Gallus gallus UBLCP1, Ubiquitin-like domain-containing CTD phosphatase 1

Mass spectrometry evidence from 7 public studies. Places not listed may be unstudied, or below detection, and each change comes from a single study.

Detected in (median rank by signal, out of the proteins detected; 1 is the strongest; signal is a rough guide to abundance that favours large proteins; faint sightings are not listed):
  brain; rank 2400 of 6300 (1 study)
  DT40 cells; rank 2500 of 6100 (1 study)
  DF-1 cells; rank 1900 of 2800 (1 study)
  midbrain; rank 3600 of 5800 (1 study)
  liver; rank 3500 of 5300 (1 study)
  bursa of Fabricius (Gallus gallus with Reticuloendotheliosis virus); rank 3700 of 5600 (1 study)

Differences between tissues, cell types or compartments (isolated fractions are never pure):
  migrasomes (collagen) vs cell body, in Gallus gallus embryo cells: 1.4-fold lower (n=3)
  migrasomes (trypsin) vs cell body, in Gallus gallus embryo cells: 1.5-fold lower (n=2)